# Grpel2 (GrpE protein homolog) in Rattus norvegicus

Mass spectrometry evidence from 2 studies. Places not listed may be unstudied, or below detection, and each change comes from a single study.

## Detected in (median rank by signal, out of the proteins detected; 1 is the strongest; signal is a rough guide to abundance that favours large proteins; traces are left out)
INS-1E cells  no. 6600 of 10000 (1 study)

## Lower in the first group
thapsigargin 200 nM (16 h) vs untreated [rat INS-1E insulinoma cells]: 1.9x (n=2)
thapsigargin 200 nM (24 h) vs untreated [rat INS-1E insulinoma cells]: 2.2x (n=2)

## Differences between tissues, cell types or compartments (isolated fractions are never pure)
membrane fraction vs total lysate [Rattus norvegicus INS-1E cells]: 2.4x higher (n=3)